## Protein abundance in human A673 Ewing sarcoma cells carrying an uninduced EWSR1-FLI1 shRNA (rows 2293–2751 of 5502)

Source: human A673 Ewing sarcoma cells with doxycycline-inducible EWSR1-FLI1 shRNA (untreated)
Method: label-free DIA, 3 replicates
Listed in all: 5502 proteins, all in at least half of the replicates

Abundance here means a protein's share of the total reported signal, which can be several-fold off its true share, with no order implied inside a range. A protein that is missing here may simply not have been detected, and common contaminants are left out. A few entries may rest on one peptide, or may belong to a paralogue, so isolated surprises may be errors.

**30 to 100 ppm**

AAAS
ABCB7
ABCF3
ACADSB
ACTR1B
ADAM17
ADO
AFG2A
AGK
AGO2
AGRN
AKAP13
AKAP8L
ANLN
AP2S1
ARHGAP18
ARHGEF40
ARL2
ARL6IP1
ARMC6
ARMT1
ASAH1
ASF1A
ASPH
ATAD1
ATG4B
ATP11C
ATP2B1
ATP5ME
ATP6V0A1
BID
BNIP1
BRD4
C8orf33
CA1
CAMK2D
CARM1
CARMIL1
CASP3
CBL
CCDC158
CCDC22
CCDC80
CCNT1
CCNY
CD151
CD44
CDC42BPB
CDK9
CERS2
CHAF1A
CHCHD3
CHD5
CISD2
CLTA
COG4
COL3A1
COL6A1
COL6A3
CORO7
CPNE7
CPOX
CPT2
CSNK2A1
CTPS2
CWF19L1
CYP4F22
CYP51A1
DBT
DCAF13
DDAH1
DDX10
DDX56
DERPC
DHX34
DLG2
DNAJA3
DNAJC10
DNAJC2
DNAJC8
DNASE2
DNTTIP2
DOCK10
DPF2
DPM1
DPP7
DRAP1
DRG2
EDC3
EFL1
EIF3C
EPB41L1
EPHA2
EPHB1
EPS15
ERC1
ERF
ERH
ESCO1
ESYT2
ETFDH
EXOC4
EXOC6
EXOSC7
FAM162A
FBN2
FMR1
FNDC3B
FXN
GALNT1
GCLM
GET4
GMPPB
GNA11
GNG5
GNPDA1
GOLGA1
GOLGA3
GPKOW
GRB2
GRPEL1
GSK3B
GTF2B
GTF2F2
H1-4
HEATR3
HEXA
HEXB
HMBS
IKBKB
ILKAP
IMPDH1
INTS1
INTS3
IQGAP3
IRGQ
IVD
JAK1
JMJD6
KDM2A
KDM3B
KIF22
KIF2A
KRR1
KYAT3
L1RE1
LAMP1
LAMP2
LANCL2
LARP4
LARP7
LCMT1
LDHAL6A
LEMD3
LIN7C
LMCD1
LMF2
LONP2
LTN1
LUZP1
LYPLA1
MAK16
MAST4
MBD3
MEN1
METTL3
MFAP2
MFF
MLH1
MMP14
MPP1
MRPL13
MRPL15
MRPL3
MRPL37
MRPL4
MRPL44
MRPL49
MRPL58
MRPS18A
MRPS18B
MRPS27
MRPS28
MRPS7
MTMR6
MVD
MYADM
MYL6
MYO1B
NAPG
NCK1
NCOR2
NDRG1
NDUFB5
NDUFB8
NDUFV2
NELFA
NIP7
NIPBL
NIT1
NOC4L
NT5C3A
NUCB1
NUF2
NUFIP2
NUP188
NUP35
NUP37
NUTF2
ORC3
PATL1
PCCA
PCNT
PDCD6
PDCL3
PHC2
PHKA2
PI4KA
PIP4K2C
PITHD1
PLBD2
POLA2
POLR1B
POLR1C
POLR2C
POLR2H
PPP2R5E
PPP3R1
PPP4R3A
PPRC1
PQBP1
PRC1
PRIM2
PRKAA1
PRKCA
PSMG2
PTGES2
PTGR1
PTK2B
PTPRF
PTPRS
PTRH2
PWP2
PXDN
PYCR1
PYCR3
QDPR
QTRT1
QTRT2
RAB11B
RAB43
RAB5B
RANBP9
RBM17
RBM22
RBM26
RBM28
RBP1
RER1
RLIG1
RNASEH2B
RNMT
RPP30
RPS28
RPS29
RSF1
RTF1
RTF2
SACM1L
SBDS
SCARB2
SEC11A
SEC14L1
SEC16A
SH3GLB1
SH3PXD2A
SKIC3
SLC16A1
SLC25A1
SLC25A13
SLC38A2
SLC7A11
SMPD1
SNRPF
SOAT1
SPAG5
SPATS2
SPCS3
SPPL2A
SQLE
SRI
SRSF10
STAT2
STING1
STK26
STOM
STUB1
STX12
SUCLG2
SUFU
SUPV3L1
SYAP1
SYNJ2BP
SYPL1
SZT2
TAF1
TAGLN
TARS2
TBC1D9B
TBCC
TBL2
TEX10
TFIP11
TGFBR1
THYN1
TLE3
TMCO1
TMED4
TMED9
TMEM126A
TMEM165
TMEM30A
TMEM87A
TNRC6A
TNRC6B
TPD52
TRIM16
TRMT1L
TRMT6
TSC2
TSPYL5
TUT7
TWF2
UBE2E1
UBR7
UBXN6
VAMP3
VPS16
VPS28
VPS39
VRK2
WDR3
WDR36
WDR45
WDR70
XPO4
YAP1
YARS2
YES1
ZBTB11
ZMYM2
ZNF428
ZNF512
ZRANB2

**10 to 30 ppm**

ABI1
ADGRG2
AK1
ALDH2
ALDH6A1
ALG5
ARL8B
ATG5
ATP2A3
ATP6AP2
ATP6V1D
AUP1
CAP2
CBR4
CDC42EP4
CDK16
CEP290
CFAP20
CFDP1
CIAO1
CLASP2
CNOT2
COG7
COPG2
COPS7B
DCUN1D5
ERGIC1
FAM120B
FN3KRP
GALE
GALM
GATAD2A
GBA1
GLUL
GLYR1
GPAA1
GPATCH8
GTF3C5
HIBADH
IBA57
ICAM1
IDH3G
IFT25
INPPL1
INTS7
JPT1
KMT2A
LYPLA2
MAGT1
MAP3K21
MIA2
MRPL17
MRPL39
MRPL46
MRPS17
MRPS26
MTCH1
MTX2
MYO18A
NAIP
NEFM
NGFR
NPC2
NUDCD3
OXR1
PANK4
PBXIP1
PDIA5
PEG3
PIGS
PKN1
POLE
POSTN
PRKCI
PROX1
PRPF38A
PUM1
RAB11FIP1
RBM15
REEP5
RPL37
RRAS
SCAF4
SDC2
SIGMAR1
SLTM
SNX17
SRP9
STRIP1
STRN4
STX11
SYT1
TACO1
TBCE
TMEM245
TMEM97
TOR1AIP2
TP53RK
TRIM26
UBA5
UQCRQ
VAV1
WAS
WDR26
YTHDF3